## Mouse liver neutral lipids and sphingolipids after four weeks of 10% carbon tetrachloride versus olive oil

Carbon tetrachloride (CCl4) is converted by liver cytochrome P450 2E1 into a trichloromethyl radical that starts lipid peroxidation and kills hepatocytes. Repeated dosing is a standard model of chronic liver injury and fibrosis. Male mice received 10% CCl4 in olive oil intraperitoneally three times a week for four weeks, while controls received olive oil alone, and livers were taken 24 hours after the last injection for positive-mode targeted lipidomics.

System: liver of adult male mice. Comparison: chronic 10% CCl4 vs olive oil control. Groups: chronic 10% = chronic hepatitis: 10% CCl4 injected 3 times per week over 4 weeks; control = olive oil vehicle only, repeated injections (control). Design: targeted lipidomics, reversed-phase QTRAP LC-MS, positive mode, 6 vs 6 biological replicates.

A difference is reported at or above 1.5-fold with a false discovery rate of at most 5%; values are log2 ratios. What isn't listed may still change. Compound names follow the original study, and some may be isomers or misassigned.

Of 557 compounds compared, 127 were higher and 123 lower in “chronic 10%” than in “control”.

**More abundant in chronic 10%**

| metabolite | log2 fold change | same direction in | q |
| --- | --- | --- | --- |
| HexCer 18:1;O2/24:1 | +2.4 | 6/6 | 6e-05 |
| TG 20:3_36:2 | +2.2 | 6/6 | 2e-05 |
| TG 20:2_36:2 | +2.1 | 6/6 | 0.0003 |
| TG 20:1_36:2 | +2.0 | 6/6 | 0.001 |
| TG 18:1_38:2 | +2.0 | 6/6 | 0.003 |
| TG 20:1_36:1 | +1.9 | 6/6 | 0.003 |
| TG 16:1_36:1 | +1.9 | 6/6 | 1e-06 |
| TG 16:1_36:2 | +1.9 | 6/6 | 1e-06 |
| TG 18:0_36:2 | +1.8 | 6/6 | 0.002 |
| TG 18:1_40:4 | +1.7 | 6/6 | 0.005 |
| TG 20:3_36:1 | +1.7 | 6/6 | 0.001 |
| TG 18:0_36:1 | +1.7 | 6/6 | 0.003 |
| TG 18:1_36:0 | +1.7 | 6/6 | 0.003 |
| TG 20:2_36:1 | +1.7 | 6/6 | 0.004 |
| HexCer 18:1;O2/24:0 | +1.7 | 6/6 | 4e-05 |
| DG 18:1_20:3 | +1.6 | 6/6 | 3e-05 |
| TG 18:1_36:1 | +1.6 | 6/6 | 0.0004 |
| TG 14:0_36:2 | +1.6 | 6/6 | 6e-06 |
| DG 18:0_18:1 | +1.6 | 6/6 | 4e-05 |
| TG 14:0_36:1 | +1.6 | 6/6 | 1e-05 |
| BMP 18:1_18:1 | +1.5 | 6/6 | 0.0003 |
| DG 16:1_18:1 | +1.5 | 6/6 | 0.0004 |
| DG 18:1_18:1 | +1.5 | 6/6 | 0.0001 |
| DG 18:1_20:2 | +1.5 | 6/6 | 0.0001 |
| TG 20:3_30:0 | +1.5 | 6/6 | 5e-05 |
| TG 20:3_34:1 | +1.5 | 6/6 | 0.0001 |
| TG 18:0_34:0 | +1.5 | 6/6 | 0.002 |
| TG 18:1_38:4 | +1.5 | 6/6 | 5e-05 |
| TG 18:1_40:5 | +1.4 | 6/6 | 0.0002 |
| TG 16:0_36:0 | +1.4 | 6/6 | 0.007 |
| HexCer 18:1;O2/23:0 | +1.4 | 6/6 | 0.0001 |
| DG 18:1_20:1 | +1.4 | 6/6 | 0.0002 |
| TG 22:4_36:2 | +1.4 | 6/6 | 0.001 |
| TG 20:3_34:0 | +1.4 | 6/6 | 0.0003 |
| TG 20:1_34:0 | +1.3 | 6/6 | 0.01 |
| TG 16:1_36:0 | +1.3 | 6/6 | 0.0006 |
| TG 16:1_38:4 | +1.3 | 6/6 | 1e-05 |
| TG 20:3_36:3 | +1.3 | 6/6 | 5e-05 |
| HexCer 18:1;O2/20:0 | +1.3 | 6/6 | 0.006 |
| Cer 18:1;O2/14:0 | +1.3 | 6/6 | 0.0008 |
| TG 18:0_38:2 | +1.2 | 6/6 | 0.03 |
| TG 20:1_34:1 | +1.2 | 6/6 | 0.01 |
| TG 16:1_38:2 | +1.2 | 6/6 | 0.005 |
| TG 18:1_37:2 | +1.2 | 6/6 | 0.007 |
| TG 18:1_36:2 | +1.2 | 6/6 | 5e-05 |
| TG 16:1_34:0 | +1.1 | 6/6 | 2e-05 |
| TG 18:0_32:1 | +1.1 | 6/6 | 6e-05 |
| TG 18:1_32:1 | +1.1 | 6/6 | 1e-05 |
| TG 18:0_38:4 | +1.1 | 6/6 | 0.004 |
| TG 18:1_38:3 | +1.1 | 6/6 | 0.003 |
| TG 14:0_38:4 | +1.1 | 6/6 | 0.0001 |
| TG 16:1_34:1 | +1.1 | 6/6 | 1e-05 |
| TG 16:1_32:1 | +1.1 | 6/6 | 0.0005 |
| TG 20:2_34:1 | +1.1 | 6/6 | 0.004 |
| TG 18:1_40:6 | +1.0 | 6/6 | 0.0002 |
| TG 20:3_38:5 | +1.0 | 6/6 | 7e-05 |
| TG 20:3_32:1 | +1.0 | 6/6 | 0.0001 |
| TG 18:1_35:1 | +1.0 | 6/6 | 0.01 |
| TG 20:2_34:0 | +1.0 | 6/6 | 0.01 |
| TG 18:1_40:7 | +1.0 | 6/6 | 0.0004 |
| TG 16:1_35:2 | +1.0 | 6/6 | 0.0004 |
| DG 16:1_18:0 | +1.0 | 6/6 | 0.004 |
| TG 18:0_35:1 | +1.0 | 6/6 | 0.04 |
| CE 20:5 | +1.0 | 5/6 | 0.04 |
| TG 16:0_34:0 | +0.9 | 6/6 | 0.004 |
| TG 16:0_42:6 | +0.9 | 6/6 | 0.01 |
| TG 18:0_33:1 | +0.9 | 6/6 | 0.007 |
| DG 16:1_16:1 | +0.9 | 6/6 | 0.02 |
| DG 16:0_20:3 | +0.9 | 6/6 | 0.007 |
| TG 17:0_36:1 | +0.9 | 6/6 | 0.03 |
| BMP 18:1_18:2 | +0.9 | 6/6 | 0.03 |
| TG 18:1_34:0 | +0.9 | 6/6 | 0.001 |
| TG 16:1_38:3 | +0.9 | 6/6 | 0.0008 |
| TG 20:2_36:3 | +0.9 | 6/6 | 0.003 |
| DG 14:0_18:1 | +0.9 | 6/6 | 0.006 |
| TG 16:1_36:3 | +0.9 | 6/6 | 4e-05 |
| TG 18:1_35:0 | +0.9 | 6/6 | 0.02 |
| TG 17:0_36:2 | +0.9 | 6/6 | 0.03 |
| MG 18:1 | +0.9 | 6/6 | 0.02 |
| TG 14:0_34:1 | +0.9 | 6/6 | 0.002 |
| TG 14:0_38:2 | +0.9 | 6/6 | 0.02 |
| TG 14:0_36:0 | +0.9 | 6/6 | 0.005 |
| TG 16:0_36:1 | +0.9 | 6/6 | 0.002 |
| HexCer 18:1;O2/22:0 | +0.8 | 6/6 | 0.03 |
| CE 22:6 | +0.8 | 5/6 | 0.04 |
| TG 18:1_32:2 | +0.8 | 6/6 | 0.0003 |
| TG 22:5_36:2 | +0.8 | 6/6 | 0.001 |
| TG 16:1_33:1 | +0.8 | 6/6 | 0.002 |
| TG 16:0_38:2 | +0.8 | 6/6 | 0.04 |
| TG 20:3_32:0 | +0.8 | 6/6 | 0.001 |
| TG 20:3_32:2 | +0.8 | 6/6 | 0.002 |
| TG 18:1_38:5 | +0.8 | 6/6 | 3e-05 |
| TG 18:1_33:1 | +0.8 | 6/6 | 0.002 |
| TG 16:1_38:5 | +0.8 | 6/6 | 0.0007 |
| TG 18:1_31:1 | +0.8 | 6/6 | 0.001 |
| TG 16:0_40:4 | +0.8 | 6/6 | 0.02 |
| TG 14:0_34:0 | +0.8 | 6/6 | 0.006 |
| TG 18:1_30:1 | +0.8 | 6/6 | 0.002 |
| SM 18:1;O2/18:0 | +0.8 | 6/6 | 0.04 |
| DG 18:1_22:4 | +0.8 | 6/6 | 0.008 |
| TG 18:0_36:0 | +0.8 | 6/6 | 0.02 |
| TG 16:0_34:1 | +0.8 | 6/6 | 0.006 |
| TG 18:1_32:0 | +0.8 | 6/6 | 0.01 |
| TG 18:0_32:0 | +0.8 | 6/6 | 0.009 |
| TG 16:1_36:7 | +0.7 | 6/6 | 0.006 |
| TG 20:2_32:1 | +0.7 | 6/6 | 0.001 |
| TG 18:1_30:0 | +0.7 | 6/6 | 0.002 |
| TG 14:0_32:1 | +0.7 | 6/6 | 0.005 |
| TG 16:1_32:0 | +0.7 | 6/6 | 0.0008 |
| TG 14:0_35:2 | +0.7 | 6/6 | 0.006 |
| TG 18:1_34:1 | +0.7 | 6/6 | 0.0008 |
| TG 20:1_32:1 | +0.7 | 6/6 | 0.04 |
| TG 18:1_34:3 | +0.7 | 6/6 | 0.0001 |
| DG 16:0_18:1 | +0.7 | 6/6 | 0.02 |
| TG 18:0_32:2 | +0.7 | 6/6 | 0.003 |
| DG 16:0_18:0 | +0.7 | 6/6 | 0.02 |
| TG 16:0_32:1 | +0.6 | 6/6 | 0.003 |
| TG 16:0_36:2 | +0.6 | 6/6 | 0.002 |
| TG 22:5_36:1 | +0.6 | 6/6 | 0.04 |
| SM 18:1;O2/16:0 | +0.6 | 6/6 | 0.04 |
| TG 18:0_30:1 | +0.6 | 5/6 | 0.009 |
| TG 20:5_36:1 | +0.6 | 6/6 | 0.003 |
| Cer 18:1;O2/16:0 | +0.6 | 5/6 | 0.04 |
| DG 18:0_22:6 | +0.6 | 6/6 | 0.05 |
| TG 22:6_36:2 | +0.6 | 6/6 | 0.008 |
| TG 16:1_35:1 | +0.6 | 6/6 | 0.004 |
| TG 20:5_36:2 | +0.6 | 6/6 | 0.0007 |

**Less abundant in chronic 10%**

| compound | log2 fold change | same direction in | q |
| --- | --- | --- | --- |
| TG 18:3_30:2 | -2.6 | 6/6 | 1e-06 |
| TG 18:3_28:0 | -2.5 | 6/6 | 3e-06 |
| TG 16:0_30:3 | -2.4 | 6/6 | 1e-06 |
| TG 18:2_30:3 | -2.3 | 6/6 | 1e-06 |
| TG 18:2_28:2 | -2.2 | 6/6 | 3e-05 |
| TG 18:2_26:0 | -2.2 | 6/6 | 1e-06 |
| TG 20:4_30:2 | -2.1 | 6/6 | 8e-06 |
| TG 16:0_28:2 | -2.1 | 6/6 | 7e-06 |
| TG 20:4_36:5 | -2.1 | 6/6 | 1e-06 |
| TG 16:0_32:4 | -2.0 | 6/6 | 1e-06 |
| TG 18:2_30:2 | -2.0 | 6/6 | 1e-06 |
| TG 18:2_28:1 | -2.0 | 6/6 | 2e-06 |
| TG 18:2_28:0 | -1.9 | 6/6 | 1e-06 |
| TG 20:4_28:0 | -1.9 | 6/6 | 7e-06 |
| TG 16:0_30:2 | -1.9 | 6/6 | 1e-06 |
| TG 18:3_36:5 | -1.9 | 6/6 | 1e-06 |
| TG 18:2_24:0 | -1.9 | 6/6 | 7e-05 |
| TG 14:0_30:2 | -1.7 | 6/6 | 1e-05 |
| TG 16:0_36:6 | -1.7 | 6/6 | 8e-06 |
| TG 18:2_36:6 | -1.7 | 6/6 | 2e-05 |
| TG 18:2_26:1 | -1.6 | 6/6 | 4e-05 |
| TG 22:5_36:5 | -1.6 | 6/6 | 1e-05 |
| TG 18:2_40:8 | -1.6 | 6/6 | 1e-05 |
| TG 18:3_38:6 | -1.6 | 6/6 | 2e-05 |
| TG 20:4_33:2 | -1.6 | 6/6 | 1e-05 |
| TG 16:0_34:5 | -1.5 | 6/6 | 3e-05 |
| TG 18:3_36:4 | -1.5 | 6/6 | 3e-06 |
| TG 17:0_36:4 | -1.5 | 6/6 | 0.0002 |
| TG 20:4_30:1 | -1.5 | 6/6 | 2e-05 |
| TG 20:4_36:4 | -1.5 | 6/6 | 1e-06 |
| TG 18:2_32:3 | -1.5 | 6/6 | 3e-05 |
| TG 18:2_29:0 | -1.5 | 6/6 | 1e-05 |
| TG 18:3_30:1 | -1.5 | 6/6 | 6e-05 |
| TG 14:0_36:5 | -1.5 | 6/6 | 3e-05 |
| TG 20:4_34:4 | -1.5 | 6/6 | 1e-05 |
| TG 20:5_36:4 | -1.5 | 6/6 | 8e-06 |
| TG 18:3_33:2 | -1.4 | 6/6 | 1e-05 |
| TG 14:0_32:3 | -1.4 | 6/6 | 0.0001 |
| TG 18:1_30:3 | -1.4 | 6/6 | 2e-05 |
| TG 22:6_36:4 | -1.4 | 6/6 | 8e-06 |
| TG 16:0_32:3 | -1.4 | 6/6 | 1e-05 |
| TG 18:2_36:5 | -1.4 | 6/6 | 8e-06 |
| DG 18:2_22:6 | -1.4 | 6/6 | 4e-05 |
| TG 18:2_39:1 | -1.4 | 6/6 | 2e-05 |
| DG 18:2_20:4 | -1.3 | 6/6 | 3e-05 |
| TG 16:1_30:2 | -1.3 | 6/6 | 0.0001 |
| TG 18:2_37:0 | -1.3 | 6/6 | 1e-05 |
| DG 18:2_20:5 | -1.3 | 6/6 | 0.0001 |
| TG 18:3_32:2 | -1.2 | 6/6 | 8e-05 |
| TG 18:3_31:0 | -1.2 | 6/6 | 0.0001 |
| TG 18:2_33:3 | -1.2 | 6/6 | 0.0001 |
| TG 20:4_38:6 | -1.2 | 6/6 | 2e-05 |
| TG 18:3_33:0 | -1.2 | 6/6 | 0.0003 |
| TG 22:6_30:1 | -1.2 | 6/6 | 4e-05 |
| TG 20:4_34:2 | -1.1 | 6/6 | 8e-06 |
| DG 18:2_18:3 | -1.1 | 6/6 | 0.0002 |
| TG 16:0_40:8 | -1.1 | 6/6 | 2e-05 |
| TG 18:3_30:0 | -1.1 | 6/6 | 0.0001 |
| TG 20:5_32:2 | -1.1 | 6/6 | 0.0001 |
| TG 16:0_36:5 | -1.1 | 6/6 | 2e-05 |
| SM 39:1;2O | -1.1 | 6/6 | 0.0003 |
| TG 18:2_34:4 | -1.1 | 6/6 | 4e-05 |
| TG 22:5_36:4 | -1.1 | 6/6 | 3e-05 |
| TG 20:5_34:2 | -1.1 | 6/6 | 4e-05 |
| TG 18:1_32:4 | -1.0 | 6/6 | 0.0004 |
| TG 14:0_34:4 | -1.0 | 6/6 | 0.0003 |
| TG 18:1_28:2 | -1.0 | 6/6 | 0.001 |
| TG 14:0_36:4 | -1.0 | 6/6 | 6e-05 |
| TG 18:2_33:2 | -1.0 | 6/6 | 0.0003 |
| TG 16:1_32:3 | -1.0 | 6/6 | 0.003 |
| TG 18:3_34:2 | -1.0 | 6/6 | 4e-05 |
| TG 20:4_32:2 | -0.9 | 6/6 | 0.0003 |
| TG 18:2_38:6 | -0.9 | 6/6 | 0.0006 |
| TG 22:5_30:0 | -0.9 | 6/6 | 0.0001 |
| Cer 18:1;O2/22:0 | -0.9 | 6/6 | 0.001 |
| TG 18:3_34:3 | -0.9 | 6/6 | 0.0004 |
| SM 41:2;2O | -0.9 | 6/6 | 0.002 |
| TG 18:2_31:0 | -0.9 | 6/6 | 7e-05 |
| DG 16:0_18:3 | -0.9 | 6/6 | 0.002 |
| TG 16:0_28:1 | -0.9 | 6/6 | 0.003 |
| TG 20:5_30:0 | -0.9 | 6/6 | 0.001 |
| TG 22:6_34:3 | -0.9 | 6/6 | 0.0002 |
| TG 18:2_30:1 | -0.9 | 6/6 | 0.0003 |
| TG 20:4_34:3 | -0.9 | 6/6 | 0.0002 |
| TG 16:0_34:4 | -0.9 | 6/6 | 0.0001 |
| TG 22:5_34:2 | -0.9 | 6/6 | 8e-05 |
| TG 20:4_30:0 | -0.9 | 6/6 | 0.002 |
| TG 22:5_34:3 | -0.8 | 6/6 | 0.0003 |
| TG 18:0_30:2 | -0.8 | 6/6 | 0.006 |
| TG 20:5_34:3 | -0.8 | 6/6 | 0.001 |
| TG 16:0_38:6 | -0.8 | 6/6 | 0.0001 |
| TG 16:0_39:1 | -0.8 | 6/6 | 8e-05 |
| TG 20:4_31:0 | -0.8 | 6/6 | 0.006 |
| TG 18:3_35:1 | -0.8 | 6/6 | 0.002 |
| TG 20:4_33:0 | -0.8 | 6/6 | 0.03 |
| Cer 18:1;O2/21:0 | -0.8 | 6/6 | 0.002 |
| DG 18:2_22:5 | -0.7 | 6/6 | 0.003 |
| TG 14:0_33:2 | -0.7 | 6/6 | 0.003 |
| TG 16:1_36:5 | -0.7 | 6/6 | 0.005 |
| DG 14:0_18:3 | -0.7 | 6/6 | 0.007 |
| TG 16:0_26:1 | -0.7 | 6/6 | 0.02 |
| TG 18:3_38:5 | -0.7 | 6/6 | 0.0002 |
| TG 18:2_36:4 | -0.7 | 6/6 | 0.001 |
| CE 18:2 | -0.7 | 6/6 | 0.007 |
| TG 16:1_26:0 | -0.7 | 6/6 | 0.01 |
| TG 22:6_34:2 | -0.7 | 6/6 | 5e-05 |
| TG 18:1_30:2 | -0.7 | 6/6 | 0.002 |
| TG 16:0_33:0 | -0.7 | 6/6 | 0.03 |
| TG 17:0_32:0 | -0.7 | 6/6 | 0.04 |
| TG 22:6_32:2 | -0.7 | 6/6 | 0.0009 |
| TG 18:1_26:0 | -0.7 | 6/6 | 0.009 |
| TG 18:1_36:6 | -0.7 | 6/6 | 0.001 |
| TG 18:1_27:0 | -0.7 | 6/6 | 0.01 |
| TG 14:0_38:6 | -0.7 | 6/6 | 0.007 |
| TG 18:2_32:2 | -0.7 | 6/6 | 0.003 |
| SM 41:1;2O | -0.7 | 6/6 | 0.008 |
| TG 16:0_29:1 | -0.6 | 6/6 | 0.007 |
| TG 16:1_34:4 | -0.6 | 6/6 | 0.01 |
| TG 16:0_37:0 | -0.6 | 6/6 | 0.002 |
| TG 20:0_32:4 | -0.6 | 6/6 | 0.002 |
| TG 18:2_37:3 | -0.6 | 6/6 | 0.02 |
| SM 18:1;O2/20:1 | -0.6 | 6/6 | 0.01 |
| TG 20:5_38:5 | -0.6 | 6/6 | 0.002 |

Triacylglycerols and diacylglycerols with few double bonds overall, often carrying 18:0, 18:1 or 20:1 chains, rise. Triacylglycerols carrying polyunsaturated chains (18:2, 18:3, 20:4), many of them also short, fall. This may reflect the oxidative loss of polyunsaturated fatty acids that CCl4 causes. Very-long-chain hexosylceramides also increase, most strongly the 24:1 species.